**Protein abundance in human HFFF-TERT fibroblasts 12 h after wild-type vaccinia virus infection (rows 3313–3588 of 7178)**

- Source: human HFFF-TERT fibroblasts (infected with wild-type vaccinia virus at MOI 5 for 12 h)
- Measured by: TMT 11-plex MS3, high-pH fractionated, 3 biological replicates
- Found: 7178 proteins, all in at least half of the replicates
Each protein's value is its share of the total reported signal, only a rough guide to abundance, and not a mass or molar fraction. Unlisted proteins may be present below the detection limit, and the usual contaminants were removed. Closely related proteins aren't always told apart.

- EXOSC2 – Exosome complex component RRP4 | 68 ppm
- SELENBP1 – Methanethiol oxidase | 68 ppm
- AHCYL2 – Adenosylhomocysteinase 3 | 68 ppm
- APBB1IP – Amyloid beta A4 precursor protein-binding family B member 1-interacting protein | 68 ppm
- ENY2 – Transcription and mRNA export factor ENY2 | 68 ppm
- OPG087 – Late transcription elongation factor OPG087 from Vaccinia virus | 68 ppm
- CCNT1 – Cyclin-T1 | 68 ppm
- ZMYM2 – Zinc finger MYM-type protein 2 | 68 ppm
- TBC1D8B – TBC1 domain family member 8B | 67 ppm
- SMARCAD1 – SWI/SNF-related matrix-associated actin-dependent regulator of chromatin subfamily A containing DEAD/H box 1 | 67 ppm
- SDCBP – Syntenin-1 | 67 ppm
- CLPP – ATP-dependent Clp protease proteolytic subunit, mitochondrial | 67 ppm
- DDX56 – Probable ATP-dependent RNA helicase DDX56 | 67 ppm
- PALS2 – Protein PALS2 | 67 ppm
- ASCC2 – Activating signal cointegrator 1 complex subunit 2 | 67 ppm
- LPXN – Leupaxin | 67 ppm
- DDAH2 – Putative hydrolase DDAH2 | 67 ppm
- MRPL45 – Large ribosomal subunit protein mL45 | 67 ppm
- FMN2 – Formin-2 | 67 ppm
- L3HYPDH – Trans-3-hydroxy-L-proline dehydratase | 67 ppm
- DUS3L – tRNA-dihydrouridine(47) synthase [NAD(P)(+)]-like | 67 ppm
- THY1 – Thy-1 membrane glycoprotein | 67 ppm
- TSN – Translin | 67 ppm
- CEP170B – Centrosomal protein of 170 kDa protein B | 67 ppm
- MRPS10 – Small ribosomal subunit protein uS10m | 67 ppm
- PFDN5 – Prefoldin subunit 5 | 67 ppm
- OCIAD1 – OCIA domain-containing protein 1 | 67 ppm
- AGO3 – Protein argonaute-3 | 67 ppm
- LTV1 – Protein LTV1 homolog | 67 ppm
- ATF7IP – Activating transcription factor 7-interacting protein 1 | 67 ppm
- OPG166 – Protein OPG166 from Vaccinia virus | 67 ppm
- HINT3 – Adenosine 5'-monophosphoramidase HINT3 | 66 ppm
- ARHGEF40 – Rho guanine nucleotide exchange factor 40 | 66 ppm
- TACO1 – Translational activator of cytochrome c oxidase 1 | 66 ppm
- FRG1 – Protein FRG1 | 66 ppm
- MTMR2 – Phosphatidylinositol-3,5-bisphosphate 3-phosphatase MTMR2 | 66 ppm
- SDC2 – Syndecan-2 | 66 ppm
- PHF5A – PHD finger-like domain-containing protein 5A | 66 ppm
- DNTTIP1 – Deoxynucleotidyltransferase terminal-interacting protein 1 | 66 ppm
- TOM1 – Target of Myb1 membrane trafficking protein | 66 ppm
- ADPGK – ADP-dependent glucokinase | 66 ppm
- AHCYL1 – S-adenosylhomocysteine hydrolase-like protein 1 | 66 ppm
- REEP3 – Receptor expression-enhancing protein 3 | 66 ppm
- PCYT1B – Choline-phosphate cytidylyltransferase B | 66 ppm
- MRPS9 – Small ribosomal subunit protein uS9m | 66 ppm
- AATF – Protein AATF | 66 ppm
- INTS1 – Integrator complex subunit 1 | 66 ppm
- HOOK2 – Protein Hook homolog 2 | 66 ppm
- TTC13 – Tetratricopeptide repeat protein 13 | 66 ppm
- MRPL16 – Large ribosomal subunit protein uL16m | 66 ppm
- SHC1 – SHC-transforming protein 1 | 66 ppm
- PREB – Guanine nucleotide-exchange factor SEC12 | 66 ppm
- YIPF5 – Protein YIPF5 | 66 ppm
- C1QBP – Complement component 1 Q subcomponent-binding protein, mitochondrial | 66 ppm
- TBX3 – T-box transcription factor TBX3 | 66 ppm
- PNISR – Arginine/serine-rich protein PNISR | 66 ppm
- USP19 – Ubiquitin carboxyl-terminal hydrolase 19 | 66 ppm
- POM121 – Nuclear envelope pore membrane protein POM 121 | 66 ppm
- RPL37 – Large ribosomal subunit protein eL37 | 66 ppm
- SUMF2 – Inactive C-alpha-formylglycine-generating enzyme 2 | 66 ppm
- MRPL9 – Large ribosomal subunit protein bL9m | 66 ppm
- CHD6 – Chromodomain-helicase-DNA-binding protein 6 | 66 ppm
- POGLUT1 – Protein O-glucosyltransferase 1 | 66 ppm
- MRPS5 – Small ribosomal subunit protein uS5m | 66 ppm
- TNRC6A – Trinucleotide repeat-containing gene 6A protein | 66 ppm
- FBXL18 – F-box/LRR-repeat protein 18 | 66 ppm
- SLU7 – Pre-mRNA-splicing factor SLU7 | 65 ppm
- MRPS23 – Small ribosomal subunit protein mS23 | 65 ppm
- OPG051 – Protein OPG051 from Vaccinia virus | 65 ppm
- KIF14 – Kinesin-like protein KIF14 | 65 ppm
- LANCL1 – Glutathione S-transferase LANCL1 | 65 ppm
- UBL7 – Ubiquitin-like protein 7 | 65 ppm
- SEC14L1 – SEC14-like protein 1 | 65 ppm
- TBC1D10B – TBC1 domain family member 10B | 65 ppm
- XPO4 – Exportin-4 | 65 ppm
- SH3PXD2A – SH3 and PX domain-containing protein 2A | 65 ppm
- VPS37A – Vacuolar protein sorting-associated protein 37A | 65 ppm
- SZRD1 – SUZ RNA-binding domain-containing | 65 ppm
- TOR1A – Torsin-1A | 65 ppm
- USP34 – Ubiquitin carboxyl-terminal hydrolase 34 | 65 ppm
- PDCL – Phosducin-like protein | 65 ppm
- CTSZ – Cathepsin Z | 65 ppm
- NT5C3A – Cytosolic 5'-nucleotidase 3A | 65 ppm
- EMG1 – Ribosomal RNA small subunit methyltransferase NEP1 | 65 ppm
- DAPK3 – Death-associated protein kinase 3 | 65 ppm
- RAB34 – Ras-related protein Rab-34 | 65 ppm
- UTP3 – Something about silencing protein 10 | 65 ppm
- TRIM56 – E3 ubiquitin-protein ligase TRIM56 | 65 ppm
- TBCK – TBC domain-containing protein kinase-like protein | 65 ppm
- SCAF8 – SR-related and CTD-associated factor 8 | 65 ppm
- ALKBH5 – RNA demethylase ALKBH5 | 65 ppm
- C11orf68 – UPF0696 protein C11orf68 | 65 ppm
- SNRPGP15 – Putative small nuclear ribonucleoprotein G-like protein 15 | 64 ppm
- TRAF2 – TNF receptor-associated factor 2 | 64 ppm
- JMJD6 – Bifunctional arginine demethylase and lysyl-hydroxylase JMJD6 | 64 ppm
- TRAF5 – TNF receptor-associated factor 5 | 64 ppm
- SLC25A6 – ADP/ATP translocase 3 | 64 ppm
- EMC2 – ER membrane protein complex subunit 2 | 64 ppm
- CABIN1 – Calcineurin-binding protein cabin-1 | 64 ppm
- NT5C – 5'(3')-deoxyribonucleotidase, cytosolic type | 64 ppm
- DVL2 – Segment polarity protein dishevelled homolog DVL-2 | 64 ppm
- TAP1 – Antigen peptide transporter 1 | 64 ppm
- TRIM47 – E3 ubiquitin-protein ligase TRIM47 | 64 ppm
- BDH2 – Dehydrogenase/reductase SDR family member 6 | 64 ppm
- COL18A1 – Collagen alpha-1(XVIII) chain | 64 ppm
- ATL2 – Atlastin-2 | 64 ppm
- YTHDC2 – 3'-5' RNA helicase YTHDC2 | 64 ppm
- FAM107B – Protein FAM107B | 64 ppm
- RDH14 – Retinol dehydrogenase 14 | 64 ppm
- USP28 – Ubiquitin carboxyl-terminal hydrolase 28 | 64 ppm
- CYB5R1 – NADH-cytochrome b5 reductase 1 | 64 ppm
- NUP37 – Nucleoporin Nup37 | 64 ppm
- ATP5ME – ATP synthase F(0) complex subunit e, mitochondrial | 64 ppm
- CEP41 – Centrosomal protein of 41 kDa | 64 ppm
- TRAPPC13 – Trafficking protein particle complex subunit 13 | 64 ppm
- INCENP – Inner centromere protein | 64 ppm
- UPP1 – Uridine phosphorylase 1 | 64 ppm
- CHP1 – Calcineurin B homologous protein 1 | 64 ppm
- TM9SF2 – Transmembrane 9 superfamily member 2 | 64 ppm
- CCDC91 – Coiled-coil domain-containing protein 91 | 64 ppm
- MBD1 – Methyl-CpG-binding domain protein 1 | 64 ppm
- MIB1 – E3 ubiquitin-protein ligase MIB1 | 64 ppm
- OPG198 – Pseudokinase OPG198 from Vaccinia virus | 64 ppm
- CD46 – Membrane cofactor protein | 64 ppm
- POLR3A – DNA-directed RNA polymerase III subunit RPC1 | 64 ppm
- GUK1 – Guanylate kinase | 64 ppm
- NOB1 – RNA-binding protein NOB1 | 64 ppm
- GALK2 – N-acetylgalactosamine kinase | 63 ppm
- AKAP17A – A-kinase anchor protein 17A | 63 ppm
- PTCD3 – Small ribosomal subunit protein mS39 | 63 ppm
- IPO11 – Importin-11 | 63 ppm
- STAT5A – Signal transducer and activator of transcription 5A | 63 ppm
- ABCC3 – ATP-binding cassette sub-family C member 3 | 63 ppm
- CASP1 – Caspase-1 | 63 ppm
- BAZ1A – Bromodomain adjacent to zinc finger domain protein 1A | 63 ppm
- CANT1 – Soluble calcium-activated nucleotidase 1 | 63 ppm
- RPA3 – Replication protein A 14 kDa subunit | 63 ppm
- SRA1 – Steroid receptor RNA activator 1 | 63 ppm
- HS1BP3 – HCLS1-binding protein 3 | 63 ppm
- CCNA2 – Cyclin-A2 | 63 ppm
- LPCAT2 – Lysophosphatidylcholine acyltransferase 2 | 63 ppm
- RPE – Ribulose-phosphate 3-epimerase | 63 ppm
- PFDN4 – Prefoldin subunit 4 | 63 ppm
- RPS4Y2 – Small ribosomal subunit protein eS4, Y isoform 2 | 63 ppm
- RCOR3 – REST corepressor 3 | 63 ppm
- COMMD1 – COMM domain-containing protein 1 | 63 ppm
- WDR41 – WD repeat-containing protein 41 | 63 ppm
- C2CD5 – C2 domain-containing protein 5 | 63 ppm
- PIP5K1A – Phosphatidylinositol 4-phosphate 5-kinase type-1 alpha | 63 ppm
- LANCL2 – LanC-like protein 2 | 63 ppm
- OPG107 – Protein OPG107 from Vaccinia virus | 63 ppm
- PSPH – Phosphoserine phosphatase | 63 ppm
- MSRB3 – Methionine-R-sulfoxide reductase B3 | 63 ppm
- GID8 – Glucose-induced degradation protein 8 homolog | 63 ppm
- PSME3IP1 – PSME3-interacting protein | 63 ppm
- MLH1 – DNA mismatch repair protein Mlh1 | 63 ppm
- PPP2R5C – Serine/threonine-protein phosphatase 2A 56 kDa regulatory subunit gamma isoform | 63 ppm
- INPP5F – Phosphatidylinositide phosphatase SAC2 | 63 ppm
- PGP – Glycerol-3-phosphate phosphatase | 63 ppm
- ATXN3 – Ataxin-3 | 63 ppm
- BCAS3 – BCAS3 microtubule associated cell migration factor | 63 ppm
- KDM5A – Lysine-specific demethylase 5A | 62 ppm
- TCEAL4 – Transcription elongation factor A protein-like 4 | 62 ppm
- TIMM50 – Mitochondrial import inner membrane translocase subunit TIM50 | 62 ppm
- WDFY3 – WD repeat and FYVE domain-containing protein 3 | 62 ppm
- GPRIN1 – G protein-regulated inducer of neurite outgrowth 1 | 62 ppm
- LRBA – Lipopolysaccharide-responsive and beige-like anchor protein | 62 ppm
- BLOC1S3 – Biogenesis of lysosome-related organelles complex 1 subunit 3 | 62 ppm
- TDP1 – Tyrosyl-DNA phosphodiesterase 1 | 62 ppm
- ARF4 – ADP-ribosylation factor 4 | 62 ppm
- NUMBL – Numb-like protein | 62 ppm
- TBCEL – Tubulin-specific chaperone cofactor E-like protein | 62 ppm
- MRPL19 – Large ribosomal subunit protein bL19m | 62 ppm
- GNB1 – Guanine nucleotide-binding protein G(I)/G(S)/G(T) subunit beta-1 | 62 ppm
- SCRN3 – Secernin-3 | 62 ppm
- BRD2 – Bromodomain-containing protein 2 | 62 ppm
- IPO8 – Importin-8 | 62 ppm
- AGO4 – Protein argonaute-4 | 62 ppm
- RBM42 – RNA-binding protein 42 | 62 ppm
- MRPL17 – Large ribosomal subunit protein bL17m | 62 ppm
- ACADSB – Short/branched chain specific acyl-CoA dehydrogenase, mitochondrial | 62 ppm
- CRLF3 – Cytokine receptor-like factor 3 | 62 ppm
- TOMM22 – Mitochondrial import receptor subunit TOM22 homolog | 62 ppm
- LRCH2 – Leucine-rich repeat and calponin homology domain-containing protein 2 | 62 ppm
- CLEC16A – Protein CLEC16A | 62 ppm
- MAEA – E3 ubiquitin-protein transferase MAEA | 62 ppm
- CHD1 – Chromodomain-helicase-DNA-binding protein 1 | 62 ppm
- TIMM10 – Mitochondrial import inner membrane translocase subunit Tim10 | 62 ppm
- KCMF1 – E3 ubiquitin-protein ligase KCMF1 | 62 ppm
- ANKRD13A – Ankyrin repeat domain-containing protein 13A | 62 ppm
- CHD5 – Chromodomain-helicase-DNA-binding protein 5 | 62 ppm
- SETDB1 – Histone-lysine N-methyltransferase SETDB1 | 62 ppm
- MTMR10 – Myotubularin-related protein 10 | 62 ppm
- TOX4 – TOX high mobility group box family member 4 | 62 ppm
- CGGBP1 – CGG triplet repeat-binding protein 1 | 62 ppm
- MRPL40 – Large ribosomal subunit protein mL40 | 62 ppm
- USP36 – Ubiquitin carboxyl-terminal hydrolase 36 | 62 ppm
- PSMG2 – Proteasome assembly chaperone 2 | 62 ppm
- PTPN21 – Tyrosine-protein phosphatase non-receptor type 21 | 62 ppm
- SPATS2 – Spermatogenesis-associated serine-rich protein 2 | 61 ppm
- CD81 – CD81 antigen | 61 ppm
- FAHD1 – Oxaloacetate tautomerase FAHD1, mitochondrial | 61 ppm
- PPP6C – Serine/threonine-protein phosphatase 6 catalytic subunit | 61 ppm
- TRMT1 – tRNA (guanine(26)-N(2))-dimethyltransferase | 61 ppm
- ANKRD44 – Serine/threonine-protein phosphatase 6 regulatory ankyrin repeat subunit B | 61 ppm
- NUDCD3 – NudC domain-containing protein 3 | 61 ppm
- HECTD3 – E3 ubiquitin-protein ligase HECTD3 | 61 ppm
- NPTN – Neuroplastin | 61 ppm
- PRKACB – cAMP-dependent protein kinase catalytic subunit beta | 61 ppm
- PSMG1 – Proteasome assembly chaperone 1 | 61 ppm
- EIF4E2 – Eukaryotic translation initiation factor 4E type 2 | 61 ppm
- HTT – Huntingtin | 61 ppm
- UTP4 – U3 small nucleolar RNA-associated protein 4 homolog | 61 ppm
- CAPN5 – Calpain-5 | 61 ppm
- ALG1 – Chitobiosyldiphosphodolichol beta-mannosyltransferase | 61 ppm
- CASP3 – Caspase-3 | 61 ppm
- MAIP1 – m-AAA protease-interacting protein 1, mitochondrial | 61 ppm
- TIMM13 – Mitochondrial import inner membrane translocase subunit Tim13 | 61 ppm
- GRSF1 – G-rich sequence factor 1 | 61 ppm
- MGARP – Protein MGARP | 61 ppm
- OPG061 – Protein OPG061 from Vaccinia virus | 61 ppm
- CPNE2 – Copine-2 | 61 ppm
- UVRAG – UV radiation resistance-associated gene protein | 61 ppm
- RHEB – GTP-binding protein Rheb | 61 ppm
- KANK1 – KN motif and ankyrin repeat domain-containing protein 1 | 61 ppm
- MAB21L2 – Protein mab-21-like 2 | 61 ppm
- RIDA – 2-iminobutanoate/2-iminopropanoate deaminase | 61 ppm
- TOLLIP – Toll-interacting protein | 61 ppm
- AKR1C1 – Aldo-keto reductase family 1 member C1 | 61 ppm
- STK4 – Serine/threonine-protein kinase 4 | 61 ppm
- ECI1 – Enoyl-CoA delta isomerase 1, mitochondrial | 61 ppm
- CDC16 – Cell division cycle protein 16 homolog | 61 ppm
- GPAT4 – Glycerol-3-phosphate acyltransferase 4 | 61 ppm
- GNA12 – Guanine nucleotide-binding protein subunit alpha-12 | 61 ppm
- ALDH1A1 – Aldehyde dehydrogenase 1A1 | 61 ppm
- LUM – Lumican | 61 ppm
- RRM2 – Ribonucleoside-diphosphate reductase subunit M2 | 61 ppm
- RNGTT – mRNA-capping enzyme | 61 ppm
- RNASEL – 2-5A-dependent ribonuclease | 61 ppm
- NDUFAF1 – Complex I intermediate-associated protein 30, mitochondrial | 61 ppm
- MYEF2 – Myelin expression factor 2 | 60 ppm
- GRHPR – Glyoxylate reductase/hydroxypyruvate reductase | 60 ppm
- MBOAT7 – Membrane-bound acylglycerophosphatidylinositol O-acyltransferase MBOAT7 | 60 ppm
- MRPS22 – Small ribosomal subunit protein mS22 | 60 ppm
- GOSR1 – Golgi SNAP receptor complex member 1 | 60 ppm
- STMN2 – Stathmin-2 | 60 ppm
- MRPS35 – Small ribosomal subunit protein mS35 | 60 ppm
- SFN – 14-3-3 protein sigma | 60 ppm
- MGAT2 – Alpha-1,6-mannosyl-glycoprotein 2-beta-N-acetylglucosaminyltransferase | 60 ppm
- MRPS12 – Small ribosomal subunit protein uS12m | 60 ppm
- DIMT1 – Dimethyladenosine transferase | 60 ppm
- UBXN6 – UBX domain-containing protein 6 | 60 ppm
- PIP4K2A – Phosphatidylinositol 5-phosphate 4-kinase type-2 alpha | 60 ppm
- SMAD4 – Mothers against decapentaplegic homolog 4 | 60 ppm
- OGFOD1 – Prolyl 3-hydroxylase OGFOD1 | 60 ppm
- SAAL1 – Protein SAAL1 | 60 ppm
- SEPHS1 – Selenide, water dikinase 1 | 60 ppm
- NCBP3 – Nuclear cap-binding protein subunit 3 | 60 ppm
- GABARAPL1 – Gamma-aminobutyric acid receptor-associated protein-like 1 | 60 ppm
- PDPK1 – 3-phosphoinositide-dependent protein kinase 1 | 60 ppm
- CNOT2 – CCR4-NOT transcription complex subunit 2 | 60 ppm
- ARHGDIB – Rho GDP-dissociation inhibitor 2 | 60 ppm
- GEMIN6 – Gem-associated protein 6 | 60 ppm
- FSD1 – Fibronectin type III and SPRY domain-containing protein 1 | 60 ppm
- TJAP1 – Tight junction-associated protein 1 | 60 ppm
- RNF14 – E3 ubiquitin-protein ligase RNF14 | 60 ppm
- EML3 – Echinoderm microtubule-associated protein-like 3 | 60 ppm
- SYTL2 – Synaptotagmin-like protein 2 | 60 ppm
- ARMCX1 – Armadillo repeat-containing X-linked protein 1 | 60 ppm
- GPATCH1 – G patch domain-containing protein 1 | 60 ppm
- CYRIB – CYFIP-related Rac1 interactor B | 60 ppm
- PRKRA – Interferon-inducible double-stranded RNA-dependent protein kinase activator A | 60 ppm
- MT2A – Metallothionein-2 | 60 ppm
- GGA3 – ADP-ribosylation factor-binding protein GGA3 | 60 ppm
- CHTOP – Chromatin target of PRMT1 protein | 60 ppm
- SLC16A1 – Monocarboxylate transporter 1 | 60 ppm